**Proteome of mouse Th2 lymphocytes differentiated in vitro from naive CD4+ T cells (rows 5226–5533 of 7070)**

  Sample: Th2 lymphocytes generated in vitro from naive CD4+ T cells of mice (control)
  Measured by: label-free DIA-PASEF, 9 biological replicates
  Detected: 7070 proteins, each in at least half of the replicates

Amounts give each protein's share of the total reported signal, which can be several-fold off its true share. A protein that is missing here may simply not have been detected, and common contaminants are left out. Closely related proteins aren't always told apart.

5226. Kifap3 Kinesin-associated protein 3 | 13 ppm
5227. Dnajc17 DnaJ homolog subfamily C member 17 | 13 ppm
5228. Rsrc2 Arginine/serine-rich coiled-coil protein 2 | 13 ppm
5229. Slc30a7 Zinc transporter 7 | 13 ppm
5230. Chsy1 Chondroitin sulfate synthase 1 | 13 ppm
5231. Arl14ep ARL14 effector protein | 13 ppm
5232. Cnot7 CCR4-NOT transcription complex subunit 7 | 13 ppm
5233. Lrrc57 Leucine-rich repeat-containing protein 57 | 13 ppm
5234. Acbd6 Acyl-CoA-binding domain-containing protein 6 | 13 ppm
5235. Gabpb1 GA-binding protein subunit beta-1 | 13 ppm
5236. Fbxo4 F-box only protein 4 | 13 ppm
5237. Aplf Aprataxin and PNK-like factor | 13 ppm
5238. Dpy19l1 Protein C-mannosyl-transferase DPY19L1 | 13 ppm
5239. Adam8 Disintegrin and metalloproteinase domain-containing protein 8 | 13 ppm
5240. Wdfy2 WD repeat and FYVE domain-containing protein 2 | 13 ppm
5241. Srfbp1 Serum response factor-binding protein 1 | 13 ppm
5242. Plbd2 Putative phospholipase B-like 2 | 13 ppm
5243. Zfp871 Zinc finger protein 871 | 13 ppm
5244. Ankrd27 Ankyrin repeat domain-containing protein 27 | 13 ppm
5245. Ar Androgen receptor | 13 ppm
5246. Ptp4a1 Protein tyrosine phosphatase type IVA 1 | 12 ppm
5247. Plekhf1 Pleckstrin homology domain-containing family F member 1 | 12 ppm
5248. Arl3 ADP-ribosylation factor-like protein 3 | 12 ppm
5249. Lipa Lysosomal acid lipase/cholesteryl ester hydrolase | 12 ppm
5250. Brk1 Protein BRICK1 | 12 ppm
5251. Snrnp27 U4/U6.U5 small nuclear ribonucleoprotein 27 kDa protein | 12 ppm
5252. Dipk2a Divergent protein kinase domain 2A | 12 ppm
5253. Gm28042 Bifunctional peptidase and (3S)-lysyl hydroxylase Jmjd7 | 12 ppm
5254. Atg4b Cysteine protease | 12 ppm
5255. Alkbh6 Alpha-ketoglutarate-dependent dioxygenase alkB homolog 6 | 12 ppm
5256. Kat2a Histone acetyltransferase KAT2A | 12 ppm
5257. Zfp646 Zinc finger protein 646 | 12 ppm
5258. Abhd10 Palmitoyl-protein thioesterase ABHD10, mitochondrial | 12 ppm
5259. Tnfaip8l2 Tumor necrosis factor alpha-induced protein 8-like protein 2 | 12 ppm
5260. Trim21 E3 ubiquitin-protein ligase TRIM21 | 12 ppm
5261. Bpgm Bisphosphoglycerate mutase | 12 ppm
5262. Ctdsp1 Carboxy-terminal domain RNA polymerase II polypeptide A small phosphatase 1 | 12 ppm
5263. Med30 Mediator of RNA polymerase II transcription subunit 30 | 12 ppm
5264. Als2 Alsin | 12 ppm
5265. Vma12 Vacuolar ATPase assembly protein VMA12 | 12 ppm
5266. Mrpl10 Large ribosomal subunit protein uL10m | 12 ppm
5267. Smdt1 Essential MCU regulator, mitochondrial | 12 ppm
5268. Smad4 Mothers against decapentaplegic homolog 4 | 12 ppm
5269. Ryr3 Ryanodine receptor 3 | 12 ppm
5270. Acbd5 Acyl-CoA-binding domain-containing protein 5 | 12 ppm
5271. Plxna1 Plexin-A1 | 12 ppm
5272. Trappc12 Trafficking protein particle complex subunit 12 | 12 ppm
5273. Nckipsd NCK-interacting protein with SH3 domain | 12 ppm
5274. Tet2 Methylcytosine dioxygenase TET2 | 12 ppm
5275. Rras Ras-related protein R-Ras | 12 ppm
5276. Ikbkg NF-kappa-B essential modulator | 12 ppm
5277. Cuta Protein CutA | 12 ppm
5278. Slamf7 SLAM family member 7 | 12 ppm
5279. Hsd17b11 Estradiol 17-beta-dehydrogenase 11 | 12 ppm
5280. Asb6 Ankyrin repeat and SOCS box protein 6 | 12 ppm
5281. Mcrs1 Microspherule protein 1 | 12 ppm
5282. Slc4a2 Anion exchange protein 2 | 12 ppm
5283. Map2k5 Dual specificity mitogen-activated protein kinase kinase 5 | 12 ppm
5284. Fhl2 Four and a half LIM domains protein 2 | 12 ppm
5285. Tfeb Transcription factor EB | 12 ppm
5286. Pacs2 Phosphofurin acidic cluster sorting protein 1 | 12 ppm
5287. Cenpp Centromere protein P | 12 ppm
5288. Abca2 ATP-binding cassette sub-family A member 2 | 12 ppm
5289. Nmes1 Normal mucosa of esophagus-specific gene 1 protein | 12 ppm
5290. Ess2 Splicing factor ESS-2 homolog | 12 ppm
5291. Rprd1a Regulation of nuclear pre-mRNA domain-containing protein 1A | 12 ppm
5292. Mcm10 Protein MCM10 homolog | 12 ppm
5293. Lamtor2 Ragulator complex protein LAMTOR2 | 12 ppm
5294. Glrx2 Glutaredoxin-2, mitochondrial | 12 ppm
5295. Rheb GTP-binding protein Rheb | 12 ppm
5296. Ddhd2 Phospholipase DDHD2 | 12 ppm
5297. Crat Carnitine O-acetyltransferase | 12 ppm
5298. Itgam Integrin alpha-M | 12 ppm
5299. Rbms1 RNA binding motif, single stranded interacting protein 1 | 12 ppm
5300. Bcl7a B-cell CLL/lymphoma 7 protein family member A | 12 ppm
5301. Rida 2-iminobutanoate/2-iminopropanoate deaminase | 12 ppm
5302. Peak1 Inactive tyrosine-protein kinase PEAK1 | 12 ppm
5303. Gmeb1 Glucocorticoid modulatory element-binding protein 1 | 12 ppm
5304. Gab2 GRB2-associated-binding protein 2 | 12 ppm
5305. Fbxo5 F-box only protein 5 | 12 ppm
5306. Samd9l Sterile alpha motif domain-containing protein 9-like | 12 ppm
5307. Tmppe Transmembrane protein with metallophosphoesterase domain | 12 ppm
5308. Meaf6 Chromatin modification-related protein MEAF6 | 12 ppm
5309. Synj2bp Synaptojanin-2-binding protein | 12 ppm
5310. Gpld1 Phosphatidylinositol-glycan-specific phospholipase D | 12 ppm
5311. Mboat1 Membrane-bound glycerophospholipid O-acyltransferase 1 | 12 ppm
5312. Hspbap1 HSPB1-associated protein 1 | 12 ppm
5313. Il7r Interleukin-7 receptor subunit alpha | 12 ppm
5314. Tsc2 Tuberin | 12 ppm
5315. Q3TEI4 Uncharacterized protein C15orf39 homolog | 12 ppm
5316. Lrp8 Low-density lipoprotein receptor-related protein 8 | 12 ppm
5317. Dock6 Dedicator of cytokinesis protein 6 | 12 ppm
5318. Rnf169 E3 ubiquitin-protein ligase RNF169 | 12 ppm
5319. Tatdn2 TatD DNase domain containing 2 | 12 ppm
5320. Tmem263 Transmembrane protein 263 | 12 ppm
5321. Gstm1 Glutathione S-transferase Mu 1 | 12 ppm
5322. Sec31b Protein transport protein Sec31B | 12 ppm
5323. Slc43a2 Large neutral amino acids transporter small subunit 4 | 12 ppm
5324. Dop1a Protein dopey-1 | 12 ppm
5325. Asb3 Ankyrin repeat and SOCS box protein 3 | 12 ppm
5326. Znf800 Zinc finger protein 800 | 12 ppm
5327. Hgsnat Heparan-alpha-glucosaminide N-acetyltransferase | 12 ppm
5328. Pxmp4 Peroxisomal membrane protein 4 | 12 ppm
5329. Hps1 BLOC-3 complex member HPS1 | 12 ppm
5330. Usp42 Ubiquitin carboxyl-terminal hydrolase 42 | 12 ppm
5331. Zgpat Zinc finger CCCH-type with G patch domain-containing protein | 12 ppm
5332. Cmc1 COX assembly mitochondrial protein homolog | 12 ppm
5333. Katnb1 Katanin p80 WD40 repeat-containing subunit B1 | 12 ppm
5334. Rad1 Cell cycle checkpoint protein RAD1 | 12 ppm
5335. Pafah2 Platelet-activating factor acetylhydrolase 2, cytoplasmic | 12 ppm
5336. Znf277 Zinc finger protein 277 | 12 ppm
5337. Tbpl1 TATA box-binding protein-like 1 | 12 ppm
5338. Dennd1a DENN domain-containing protein 1A | 12 ppm
5339. Cox7a2l Cytochrome c oxidase subunit 7A-related protein, mitochondrial | 12 ppm
5340. Lsm14b Protein LSM14 homolog B | 12 ppm
5341. Tmem161b Transmembrane protein 161B | 12 ppm
5342. Dmxl1 DmX-like protein 1 | 12 ppm
5343. Atf7 Cyclic AMP-dependent transcription factor ATF-2 | 12 ppm
5344. Gnptg N-acetylglucosamine-1-phosphotransferase subunit gamma | 12 ppm
5345. Hspa13 Heat shock 70 kDa protein 13 | 12 ppm
5346. Tango6 Transport and Golgi organization protein 6 homolog | 12 ppm
5347. Edem1 ER degradation-enhancing alpha-mannosidase-like protein 1 | 12 ppm
5348. Pak4 Serine/threonine-protein kinase PAK 4 | 12 ppm
5349. Echdc2 Enoyl-CoA hydratase domain-containing protein 2, mitochondrial | 12 ppm
5350. Jagn1 Protein jagunal homolog 1 | 12 ppm
5351. Stk32c Serine/threonine-protein kinase 32C | 12 ppm
5352. Dhrs11 Dehydrogenase/reductase SDR family member 11 | 12 ppm
5353. Snrnp25 U11/U12 small nuclear ribonucleoprotein 25 kDa protein | 12 ppm
5354. Fanca Fanconi anemia group A protein homolog | 12 ppm
5355. Klhl9 Kelch-like protein 9 | 12 ppm
5356. Manea Glycoprotein endo-alpha-1,2-mannosidase | 12 ppm
5357. Sh3pxd2a SH3 and PX domain-containing protein 2A | 12 ppm
5358. Tpcn1 Two pore calcium channel protein 1 | 12 ppm
5359. Gstt3 Glutathione S-transferase theta-3 | 12 ppm
5360. Ptrhd1 Putative peptidyl-tRNA hydrolase PTRHD1 | 12 ppm
5361. Chmp7 Charged multivesicular body protein 7 | 12 ppm
5362. Zbtb14 Zinc finger and BTB domain-containing protein 14 | 12 ppm
5363. Mvk Mevalonate kinase | 12 ppm
5364. Castor2 Cytosolic arginine sensor for mTORC1 subunit 2 | 12 ppm
5365. Jade2 E3 ubiquitin-protein ligase Jade-2 | 12 ppm
5366. Ripor2 Rho family-interacting cell polarization regulator 2 | 12 ppm
5367. Dym Dymeclin | 12 ppm
5368. St14 Suppressor of tumorigenicity 14 protein homolog | 12 ppm
5369. Alg9 Alpha-1,2-mannosyltransferase ALG9 | 12 ppm
5370. Mrpl58 Peptidyl-tRNA hydrolase ICT1, mitochondrial | 12 ppm
5371. Cep57 Centrosomal protein of 57 kDa | 12 ppm
5372. Epc1 Enhancer of polycomb homolog 1 | 12 ppm
5373. Il2rb Interleukin-2 receptor subunit beta | 12 ppm
5374. Pdcd2 Programmed cell death protein 2 | 12 ppm
5375. Tor2a Torsin-2A | 11 ppm
5376. Itfg1 T-cell immunomodulatory protein | 11 ppm
5377. Pik3ca Phosphatidylinositol 4,5-bisphosphate 3-kinase catalytic subunit alpha isoform | 11 ppm
5378. Tbc1d8b TBC1 domain family member 8B | 11 ppm
5379. Trappc2 Trafficking protein particle complex subunit 2 | 11 ppm
5380. Txnl4a Thioredoxin-like protein 4A | 11 ppm
5381. Ltb Lymphotoxin-beta | 11 ppm
5382. 4931406C07Rik RIKEN cDNA 4931406C07 gene | 11 ppm
5383. Hps5 BLOC-2 complex member HPS5 | 11 ppm
5384. Aar2 Protein AAR2 homolog | 11 ppm
5385. Ptgr1 Prostaglandin reductase 1 | 11 ppm
5386. Nf1 Neurofibromin | 11 ppm
5387. Pgpep1 Pyroglutamyl-peptidase 1 | 11 ppm
5388. Zfp106 Zinc finger protein 106 | 11 ppm
5389. Odf2 Outer dense fiber protein 2 | 11 ppm
5390. Haus2 HAUS augmin-like complex subunit 2 | 11 ppm
5391. Lias Lipoyl synthase, mitochondrial | 11 ppm
5392. Qtrt1 Queuine tRNA-ribosyltransferase catalytic subunit 1 | 11 ppm
5393. Mon1b Vacuolar fusion protein MON1 homolog B | 11 ppm
5394. Polr3d DNA-directed RNA polymerase III subunit RPC4 | 11 ppm
5395. Casp9 Caspase-9 | 11 ppm
5396. Pole3 DNA polymerase epsilon subunit 3 | 11 ppm
5397. Zcchc7 Zinc finger CCHC domain-containing protein 7 | 11 ppm
5398. Kdsr 3-ketodihydrosphingosine reductase | 11 ppm
5399. Thtpa Thiamine-triphosphatase | 11 ppm
5400. Cntrob Centrobin | 11 ppm
5401. Zhx3 Zinc fingers and homeoboxes protein 3 | 11 ppm
5402. Supt7l STAGA complex 65 subunit gamma | 11 ppm
5403. Tusc3 Tumor suppressor candidate 3 | 11 ppm
5404. Slc38a2 Sodium-coupled neutral amino acid symporter 2 | 11 ppm
5405. Lsm3 U6 snRNA-associated Sm-like protein LSm3 | 11 ppm
5406. Rbm24 RNA-binding protein 24 | 11 ppm
5407. Gps2 G protein pathway suppressor 2 | 11 ppm
5408. Scamp4 Secretory carrier-associated membrane protein 4 | 11 ppm
5409. Gse1 Genetic suppressor element 1 | 11 ppm
5410. Vps37a Vacuolar protein sorting-associated protein 37A | 11 ppm
5411. Lipe Hormone-sensitive lipase | 11 ppm
5412. Zc3h12d Zinc finger CCCH type containing 12D | 11 ppm
5413. Rdh14 Retinol dehydrogenase 14 | 11 ppm
5414. Wdr7 WD repeat-containing protein 7 | 11 ppm
5415. Itprid2 Protein ITPRID2 | 11 ppm
5416. Cnot6 CCR4-NOT transcription complex subunit 6 | 11 ppm
5417. Sinhcaf SIN3-HDAC complex-associated factor | 11 ppm
5418. B3glct Beta-1,3-glucosyltransferase | 11 ppm
5419. Trp53inp1 Tumor protein p53-inducible nuclear protein 1 | 11 ppm
5420. Mettl17 Methyltransferase-like protein 17, mitochondrial | 11 ppm
5421. Morc2a ATPase MORC2A | 11 ppm
5422. N4bp1 NEDD4-binding protein 1 | 11 ppm
5423. Czib CXXC motif containing zinc binding protein | 11 ppm
5424. Zbed6 Zinc finger BED domain-containing protein 6 | 11 ppm
5425. Rnf181 E3 ubiquitin-protein ligase RNF181 | 11 ppm
5426. Papolg Poly(A) polymerase gamma | 11 ppm
5427. Znf609 Zinc finger protein 609 | 11 ppm
5428. Haus8 HAUS augmin-like complex subunit 8 | 11 ppm
5429. Aen Apoptosis-enhancing nuclease | 11 ppm
5430. Mapkap1 Target of rapamycin complex 2 subunit MAPKAP1 | 11 ppm
5431. Phf23 PHD finger protein 23 | 11 ppm
5432. Dnajb2 DnaJ homolog subfamily B member 2 | 11 ppm
5433. Traf5 TNF receptor-associated factor 5 | 11 ppm
5434. Evi2b Protein EVI2B | 11 ppm
5435. Ccdc71l Coiled-coil domain containing 71 like | 11 ppm
5436. Zbtb7b Zinc finger and BTB domain-containing protein 7B | 11 ppm
5437. Fads1 Acyl-CoA (8-3)-desaturase | 11 ppm
5438. Mrpl18 Large ribosomal subunit protein uL18m | 11 ppm
5439. Mycbp c-Myc-binding protein | 11 ppm
5440. Ros1 Proto-oncogene tyrosine-protein kinase ROS | 11 ppm
5441. Fzr1 Fizzy-related protein homolog | 11 ppm
5442. Arxes1 Adipocyte-related X-chromosome expressed sequence 1 | 11 ppm
5443. Ccny Cyclin-Y | 11 ppm
5444. Dnajc19 Mitochondrial import inner membrane translocase subunit TIM14 | 11 ppm
5445. Csrp2 Cysteine and glycine-rich protein 2 | 11 ppm
5446. Exog Nuclease EXOG, mitochondrial | 11 ppm
5447. Ctla2a Protein CTLA-2-alpha | 11 ppm
5448. Nf2 Merlin | 11 ppm
5449. Rcbtb2 RCC1 and BTB domain-containing protein 2 | 11 ppm
5450. Zftraf1 Zinc finger TRAF-type-containing protein 1 | 11 ppm
5451. Ccp110 Centriolar coiled-coil protein of 110 kDa | 11 ppm
5452. Abcb11 ATP-dependent translocase ABCB1 | 11 ppm
5453. Tns1 Tensin-1 | 11 ppm
5454. B4galt5 Beta-1,4-galactosyltransferase 5 | 11 ppm
5455. Ccdc77 Coiled-coil domain-containing protein 77 | 11 ppm
5456. Ext2 Exostosin-2 | 11 ppm
5457. Mettl5 rRNA N(6)-adenosine-methyltransferase METTL5 | 11 ppm
5458. Acap3 Arf-GAP with coiled-coil, ANK repeat and PH domain-containing protein | 11 ppm
5459. Hdhd3 Haloacid dehalogenase-like hydrolase domain-containing protein 3 | 11 ppm
5460. Bap1 Ubiquitin carboxyl-terminal hydrolase BAP1 | 11 ppm
5461. Srek1 Splicing regulatory glutamine/lysine-rich protein 1 | 11 ppm
5462. Cdc26 Anaphase-promoting complex subunit CDC26 | 11 ppm
5463. P2rx7 P2X purinoceptor 7 | 11 ppm
5464. Flvcr1 Choline/ethanolamine transporter FLVCR1 | 11 ppm
5465. Tinf2 TERF1-interacting nuclear factor 2 | 11 ppm
5466. Kansl1 KAT8 regulatory NSL complex subunit 1 | 11 ppm
5467. Timm21 Mitochondrial import inner membrane translocase subunit Tim21 | 11 ppm
5468. Prorp Mitochondrial ribonuclease P catalytic subunit | 11 ppm
5469. Ubr3 E3 ubiquitin-protein ligase UBR3 | 11 ppm
5470. Tsg101 Tumor susceptibility gene 101 protein | 11 ppm
5471. Soat1 Sterol O-acyltransferase 1 | 11 ppm
5472. Gxylt1 Glucoside xylosyltransferase 1 | 11 ppm
5473. Smg5 Nonsense-mediated mRNA decay factor SMG5 | 11 ppm
5474. Ctdnep1 CTD nuclear envelope phosphatase 1 | 11 ppm
5475. Mpv17 Protein Mpv17 | 11 ppm
5476. Itprip Inositol 1,4,5-trisphosphate receptor-interacting protein | 11 ppm
5477. Atp2c1 Calcium-transporting ATPase type 2C member 1 | 11 ppm
5478. Mcf2l Guanine nucleotide exchange factor DBS | 11 ppm
5479. Clic6 Chloride intracellular channel protein 6 | 11 ppm
5480. Birc5 Baculoviral IAP repeat-containing protein 5 | 11 ppm
5481. Fkbp11 Peptidyl-prolyl cis-trans isomerase FKBP11 | 11 ppm
5482. Agpat4 1-acyl-sn-glycerol-3-phosphate acyltransferase delta | 11 ppm
5483. Map3k3 Mitogen-activated protein kinase kinase kinase 3 | 11 ppm
5484. Tmem167 Protein kish-A | 11 ppm
5485. Sos2 Son of sevenless homolog 1 | 11 ppm
5486. Pmm1 Phosphomannomutase 1 | 11 ppm
5487. Tha1 L-threonine aldolase | 11 ppm
5488. Shoc2 Leucine-rich repeat protein SHOC-2 | 11 ppm
5489. Zmym5 Zinc finger MYM-type protein 5 | 11 ppm
5490. Foxp4 Forkhead box protein P4 | 11 ppm
5491. Pea15 Astrocytic phosphoprotein PEA-15 | 11 ppm
5492. Axin1 Axin-1 | 11 ppm
5493. Tbc1d25 TBC1 domain family member 25 | 11 ppm
5494. Selenoo Protein adenylyltransferase SelO, mitochondrial | 11 ppm
5495. Heatr5a HEAT repeat-containing protein 5A | 11 ppm
5496. Bag4 BAG family molecular chaperone regulator 4 | 11 ppm
5497. Trub2 Pseudouridylate synthase TRUB2, mitochondrial | 11 ppm
5498. Smyd2 N-lysine methyltransferase SMYD2 | 11 ppm
5499. Gm49496 Predicted gene, 49496 | 11 ppm
5500. Srebf1 Sterol regulatory element-binding protein 1 | 11 ppm
5501. Smim8 Small integral membrane protein 8 | 11 ppm
5502. Ino80c INO80 complex subunit C | 11 ppm
5503. E2f8 Transcription factor E2F8 | 11 ppm
5504. Znf346 Zinc finger protein 346 | 11 ppm
5505. Ei24 Etoposide-induced protein 2.4 | 11 ppm
5506. Eef1akmt2 EEF1A lysine methyltransferase 2 | 11 ppm
5507. Mtss1 Protein MTSS 1 | 11 ppm
5508. Itm2c Integral membrane protein 2C | 11 ppm
5509. Armh3 Armadillo-like helical domain-containing protein 3 | 11 ppm
5510. Tatdn1 Deoxyribonuclease TATDN1 | 11 ppm
5511. Zbtb7a Zinc finger and BTB domain-containing protein 7A | 11 ppm
5512. Gpsm2 G-protein-signaling modulator 2 | 11 ppm
5513. Mbtd1 MBT domain-containing protein 1 | 10 ppm
5514. Emc10 ER membrane protein complex subunit 10 | 10 ppm
5515. Elmod2 ELMO domain-containing protein 2 | 10 ppm
5516. Arhgap5 Rho GTPase-activating protein 5 | 10 ppm
5517. Rlf Rearranged L-myc fusion sequence | 10 ppm
5518. Rhot1 Mitochondrial Rho GTPase 1 | 10 ppm
5519. Nacc1 Nucleus accumbens-associated protein 1 | 10 ppm
5520. Ercc1 DNA excision repair protein ERCC-1 | 10 ppm
5521. Sec14l1 SEC14-like protein 1 | 10 ppm
5522. Mrpl50 Large ribosomal subunit protein mL50 | 10 ppm
5523. Lyn Tyrosine-protein kinase Lyn | 10 ppm
5524. Prkar2b cAMP-dependent protein kinase type II-beta regulatory subunit | 10 ppm
5525. Commd6 COMM domain-containing protein 6 | 10 ppm
5526. Cbx8 Chromobox protein homolog 8 | 10 ppm
5527. Gnaq Guanine nucleotide-binding protein G(q) subunit alpha | 10 ppm
5528. Ndufaf7 Protein arginine methyltransferase NDUFAF7, mitochondrial | 10 ppm
5529. Usp22 Ubiquitin carboxyl-terminal hydrolase 22 | 10 ppm
5530. Peli1 E3 ubiquitin-protein ligase pellino homolog 1 | 10 ppm
5531. Rwdd2b RWD domain-containing protein 2B | 10 ppm
5532. Engase Cytosolic endo-beta-N-acetylglucosaminidase | 10 ppm
5533. Psrc1 Proline/serine-rich coiled-coil protein 1 | 10 ppm